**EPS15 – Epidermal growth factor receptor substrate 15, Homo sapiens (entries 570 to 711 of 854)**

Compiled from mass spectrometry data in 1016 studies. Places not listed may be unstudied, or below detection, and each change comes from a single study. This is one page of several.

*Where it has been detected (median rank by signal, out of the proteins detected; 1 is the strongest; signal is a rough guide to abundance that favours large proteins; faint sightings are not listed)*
kidney tubules; rank 2900 of 5000 (1 study)
cerebral organoids; rank 3400 of 6800 (5 studies, 2300 to 5200)
JeKo-1 cells; rank 3100 of 5500 (1 study)
iPSC-derived midbrain progenitor cells; rank 3400 of 6700 (1 study)
KM12SM cells; rank 3400 of 6700 (1 study)
jejunal mucosa; rank 3400 of 6400 (1 study)
HD-MB03 cells; rank 2800 of 4300 (2 studies, 2200 to 3300)
AGS cells; rank 3100 of 5300 (3 studies, 3000 to 3400)
IMR-90 cells; rank 3700 of 7500 (1 study)
jejunal enteroids; rank 3500 of 6700 (1 study)
induced neurons; rank 3700 of 7600 (3 studies, 630 to 4900)
HepAD38 cells; rank 2900 of 4400 (1 study)
A549 cells (Homo sapiens with Influenza B virus); rank 3200 of 5300 (1 study)
143B cells; rank 2900 of 4500 (1 study)
stem cell-derived cardiomyocyte aggregates; rank 2800 of 4000 (1 study)
CD4+ CAR-T cells; rank 3100 of 5100 (1 study)
ES-2 cells; rank 3100 of 4800 (1 study)
NCI-H292 cells; rank 3400 of 6000 (1 study)
SK-N-BE(2) cells; rank 3700 of 6800 (2 studies, 3300 to 4000)
A375R cells; rank 3400 of 5600 (1 study)
RPE1 cells; rank 3200 of 5100 (2 studies, 3000 to 3400)
HLE-B3 cells; rank 3100 of 4600 (1 study)
A549-ACE2 cells (Homo sapiens with Severe acute respiratory syndrome-related coronavirus); rank 3100 of 4800 (1 study)
temporal cortex; rank 3300 of 5300 (1 study)
NCI-H2030 cells; rank 3400 of 5600 (2 studies, 3400 to 3500)
KM12C cells; rank 3800 of 6800 (1 study)
stem cell-derived cerebral organoids; rank 3500 of 5600 (1 study)
tumor pericytes; rank 3500 of 5600 (1 study)
cultured adipocytes; rank 3700 of 6000 (1 study)
germinal vesicle oocytes; rank 3700 of 6000 (1 study)
cardiac organoids; rank 3900 of 6600 (1 study)
NCI-H1975 cells; rank 4300 of 7900 (1 study)
colon cancer cells; rank 3800 of 6100 (1 study)
pluripotent stem cells; rank 3600 of 5600 (1 study)
double-positive cells; rank 3700 of 5800 (1 study)
NIH:OVCAR-3 cells; rank 3400 of 4900 (1 study)
medulloblastoma tumor; rank 4500 of 8300 (1 study)
CA1 region of hippocampus; rank 3700 of 5300 (1 study)
LS174T cells; rank 3900 of 6000 (1 study)
induced hepatocytes; rank 3900 of 5900 (1 study)
MAST109 cells; rank 4800 of 8700 (1 study)
QBI-293 cells; rank 4300 of 7000 (1 study)
iPSC-derived endothelial cells; rank 4400 of 6700 (1 study)
skin tumor; rank 4500 of 6500 (1 study)
hippocampal graft (Homo sapiens with Mus musculus); rank 5100 of 7600 (1 study)
BE(2)-C cells; rank 5100 of 7400 (1 study)
trophectoderm-like cells; rank 5600 of 8600 (1 study)

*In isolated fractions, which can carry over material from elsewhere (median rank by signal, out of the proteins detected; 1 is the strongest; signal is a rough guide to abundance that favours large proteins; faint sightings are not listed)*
culture medium, virions (Mason-Pfizer monkey virus with Homo sapiens); rank 12 of 140 (1 study)
fibroblasts, cytosol; rank 320 of 6100 (1 study)
fibroblasts, cytosol (Homo sapiens with Murine respirovirus); rank 360 of 5900 (1 study)
leukocyte- and platelet-rich fibrin, culture medium; rank 210 of 900 (1 study)
MEG-01 cells, secretome; rank 510 of 2300 (1 study)
K562 cells, lysosomes; rank 680 of 3700 (1 study)
plasma cells, cell surface; rank 680 of 3500 (1 study)
U2OS cells, microtubule-enriched residue; rank 620 of 2800 (1 study)
K562 cells, lysosomal insoluble fraction; rank 700 of 3600 (1 study)
K562 cells, NP-40-soluble fraction; rank 860 of 5400 (1 study)
fibroblasts, organelles; rank 1100 of 6700 (1 study)
fibroblasts, organelles (Homo sapiens with Murine respirovirus); rank 1100 of 6700 (1 study)
MDS-L cells, nucleus; rank 660 of 2400 (1 study)
LAPC-4 cells, extracellular vesicles; rank 1100 of 5600 (1 study)
iPSC-derived astrocytes, culture medium; rank 860 of 3100 (1 study)
HEK293T cells, extracellular vesicles; rank 1000 of 4200 (1 study)
pancreatic cancer cell lines, culture medium; rank 1100 of 4100 (1 study)
HBEC34-KT cells, culture medium; rank 1300 of 5000 (1 study)
cancer-associated fibroblasts, culture medium; rank 1100 of 4100 (1 study)
colorectal cancer cell lines, culture medium; rank 1200 of 4100 (1 study)
lung cancer cell lines, culture medium; rank 1200 of 4100 (1 study)
spinal cord, synaptoneurosomes; rank 1400 of 5500 (1 study)
cerebral cortex, synaptoneurosomes; rank 1500 of 5400 (1 study)
fibroblasts, nucleus (Homo sapiens with Murine respirovirus); rank 2000 of 6600 (1 study)
engineered vascular tissue, soluble extract; rank 2300 of 8100 (1 study)
engineered vascular tissue, ECM-enriched extract (guanidine); rank 2300 of 7800 (1 study)

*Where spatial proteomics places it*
cytosol; U2OS cells, NCI-H727 cells, SGBS adipocytes, iPSC-CMs, A549 cells
cytosol, including cytoskeleton; HCC827 cells, NCI-H322 cells, U251 cells

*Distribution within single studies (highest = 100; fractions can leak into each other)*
haematopoietic and lymphoid cancer cell lines 100, skin cancer cell lines 65, pleura cancer cell lines 61, prostate cancer cell lines 61, down to biliary tract cancer cell lines 42
foreskin fibroblasts 100, induced pluripotent stem cells 62, embryoid bodies 47
UT-7 cells 100, ME-1 cells 98, HEL92.1.7 cells 70, SET-2 cells 69, down to HL-60 cells 17
COG-LL-356h cells 100, CCRF-SB cells 87, ALL-PO cells 86, NALL-1 cells 85, down to TANOUE cells 38
KYSE-270 cells 100, SU.86.86 cells 78, COR-L24 cells 67
SNU-387 cells 100, HLE cells 42, SNU-182 cells 36, HuH-6 cells 33, down to Hep3B cells 22
K562 cells 100, MCF7 cells 60, A431 cells 58, BLM cells 56, down to NCI-H2030 cells 33
MIA PaCa-2 cells 100, HPAC cells 97, Panc 10.05 cells 90, PANC-1 cells 53, down to AsPC-1 cells 37
SNU-387 cells 100, PH5CM-LTb1 cells 55, HLE cells 42, PH5CH-LTm cells 41, down to Hep3B cells 22
KURAMOCHI cells 100, JHOC-5 cells 99, SK-OV-3 cells 75, CaOV3 cells 71, down to IGROV1 cells 37
bone marrow reticulocytes 100, reticulocytes 12, red blood cells 4
MOLM-16 cells 100, K562 cells 74, NOMO-1 cells 38

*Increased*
human 22Rv1 prostate cancer cells; PeS-9 (4 µM, 48 h) vs DMSO vehicle: quantified only in PeS-9 48 h (n=3)
chromatin fraction of human BLaER1 cells; 24 h after induction vs uninduced, both DMSO vehicle: 1.6x (n=3)
human bone marrow reticulocytes vs human circulating reticulocytes isolated from peripheral blood; bone marrow (immature) reticulocytes vs circulating reticulocytes: 6.5x (n=4)
human Calu-3 cells; SARS-CoV-2 infection (24 h) vs mock: 1.4x (n=3)
human cerebral organoids derived from stem cells; day 120 vs day 0 of differentiation: 1.6x (n=4)
primary chronic lymphocytic leukemia B cells from peripheral blood of patients, cultured ex vivo; 48 h after BCR stimulation vs before stimulation: 1.5x (n=6)
cultured human cancer cells carrying mutant p53 R273H; p62 knockdown vs control shRNA: 1.6x (n=2)
cultured human cancer cells carrying mutant p53 R273H; p53 and p62 double knockdown vs control shRNA: 1.8x (n=2)
embryoid bodies differentiated from human HS980 embryonic stem cells vs human HS980 embryonic stem cells; embryoid body differentiation vs undifferentiated stem cells: 1.6x (n=3)
human EW-22 Ewing sarcoma cells with doxycycline-inducible EWSR1-FLI1 shRNA; doxycycline-induced EWSR1-FLI1 knockdown vs untreated: 1.5x (n=3)
human EW-7 Ewing sarcoma cells with doxycycline-inducible EWSR1-FLI1 shRNA; doxycycline-induced EWSR1-FLI1 knockdown vs untreated: 2x (n=3)
patient-derived GNS166 glioma stem cells cultured as adherent neural stem cell cultures; 5 µM FRB44 vs untreated: 1.6x (n=4)
patient-derived GNS166 glioma stem cells cultured as adherent neural stem cell cultures; 5 µM FRB56 vs untreated: 1.5x (n=4)
extracellular vesicles from human HEK-293T cells; TSPAN3 overexpression vs CD63 overexpression: 2.9x (n=3)
induced hepatocytes differentiated from human iPSCs in culture vs human induced pluripotent stem cells; induced hepatocytes vs iPSCs, both control: 2x (n=5)
H9 human embryonic stem cells differentiating into induced neurons by NGN2 induction; day 4 vs day 0 of neuronal differentiation: 1.3x (n=2)
H9 human embryonic stem cells differentiating into induced neurons by NGN2 induction; day 6 vs day 0 of neuronal differentiation: 1.4x (n=2)
H9 human embryonic stem cells differentiating into induced neurons by NGN2 induction; day 8 vs day 0 of neuronal differentiation: 1.4x (n=2)
H9 human embryonic stem cells differentiating into induced neurons by NGN2 induction; day 10 vs day 0 of neuronal differentiation: 1.4x (n=2)
H9 human embryonic stem cells differentiating into induced neurons by NGN2 induction; day 12 vs day 0 of neuronal differentiation: 1.4x (n=2)
human iPSC-derived cardiomyocytes; day 60 vs day 5 of maturation, cTnC D65A mutant: 5.3x (n=3)
human induced pluripotent stem cells differentiated into keratinocytes in culture; day 17 of differentiation vs day 0: 2.1x (n=5)
macrophages differentiated from human induced pluripotent stem cells; IL-4 (48 h) vs untreated: 1.5x (n=3)
human NGN3-inducible iPSC-derived neurons (NGN3m line) differentiated in culture; day 5 vs day 0 of doxycycline-induced NGN3 differentiation: 1.7x (n=3)
human Ff-I01 iPSCs differentiated into hepatocyte-like cells in 2D culture; day 21 of differentiation vs day 0 iPSCs: 1.3x (n=3)
RIPA-soluble protein fraction of human liver tissue; severe alcohol-related hepatitis vs healthy liver: 1.6x (n=11)
human LNCaP cells grown in charcoal-stripped serum medium; 10 nM R1881 vs ethanol vehicle: 2.5x (n=3)
human MCF7 breast cancer cells; STARD7 shRNA knockdown vs control shRNA: 1.7x (n=3)
human MDA-MB-231 breast cancer cells; palbociclib (7 days) vs DMSO, in serum-containing medium: 1.5x (n=2)
human MDA-MB-231 breast cancer cells; palbociclib (7 days) vs DMSO, serum-free medium for the last 24 h: 1.6x (n=3)
serum-free culture medium of human MDA-MB-231 breast cancer cells; palbociclib (7 days) vs DMSO: 1.4x (n=3)
human MDA-MB-231 triple-negative breast cancer cells; radioresistant vs parental (radiosensitive): 1.8x (n=3)
human MHH-ES-1 Ewing sarcoma cells with doxycycline-inducible EWSR1-FLI1 shRNA; doxycycline-induced EWSR1-FLI1 knockdown vs untreated: 2.1x (n=3)
human MO3.13 oligodendroglial cell line; PMA vs untreated: 1.8x (n=3)
human PANC-1 pancreatic carcinoma cells; vvDD-IL15 vaccinia virus infection vs mock: 1.5x (n=4)
human PANC-1 pancreatic carcinoma cells; vvDD-IL2 vaccinia virus infection vs mock: 1.7x (n=4)
human RD-ES Ewing sarcoma cells with doxycycline-inducible EWSR1-FLI1 shRNA; doxycycline-induced EWSR1-FLI1 knockdown vs untreated: 1.5x (n=3)
human ReNcell neural stem cells differentiated into neurons; day 3 vs day 0 of neuronal induction, 2D culture: 1.5x (n=2)
human ReNcell neural stem cells differentiated into neurons; day 8 vs day 0 of neuronal induction, 2D culture: 2x (n=2)
human ReNcell neural stem cells differentiated into neurons; day 18 vs day 0 of neuronal induction, 2D culture: 1.8x (n=2)
human ReNcell neural stem cells differentiated into neurons; day 3 vs day 0 of neuronal induction, 3D culture: 1.4x (n=2)
human RPTEC/TERT1 renal proximal tubular epithelial cells; FLCN knockout vs FLCN wild-type: 1.7x (n=3)
laser-microdissected grey matter of temporal cortex from human post-mortem brain; semantic dementia vs non-demented controls: 1.5x (n=22)
PMA-differentiated human THP-1 macrophages; M2-like polarization (IL-4 + IL-13) vs M0 macrophages: 1.8x (n=3)
extracellular vesicles from human U266 multiple myeloma cells vs extracellular vesicles from human MM.1s multiple myeloma cells; U266 EVs vs MM.1s EVs: 6.7x (n=3)
human WI-38 fibroblast cells; aging vs control: 1.3x

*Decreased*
human 22Rv1 prostate cancer cells vs human RWPE-1 benign prostate epithelial cells; 22Rv1 prostate cancer cells vs benign RWPE-1 cells, both in MEM: 1.6x (n=3)
primary B cells isolated from human peripheral blood and cultured; EBV infection (4 days) vs uninfected: 1.4x (n=3)
surgically resected breast tissue from patients with triple-negative breast cancer; triple-negative breast tumor vs matched adjacent non-tumor tissue: 1.5x (n=9)
human BT-549 breast cancer cells vs human MCF-10A breast epithelial cells; BT-549 triple-negative breast cancer cells vs non-tumorigenic MCF-10A cells: 1.6x (n=9)
10-week cortical organoids differentiated from human induced pluripotent stem cells vs human induced pluripotent stem cells (UCLiOO017-A-1 line); cortical organoids (IDMA medium) vs undifferentiated iPSCs: 10x (n=3)
human HEK293T cells; MG132 vs DMSO in cysteine-free medium: 1.9x (n=4)
human HEK293T cells; MARCHF6 knockout vs non-targeting control: 1.4x (n=3)
human imBMEP-A immortalized bone marrow erythroid progenitor cells; day 7 vs day 0 of differentiation: 2.4x (n=8)
human iPSC-derived cells carrying doxycycline-inducible NGN2, cultured feeder-free; day 14 of neuronal induction vs undifferentiated iPSCs: 1.6x (n=3)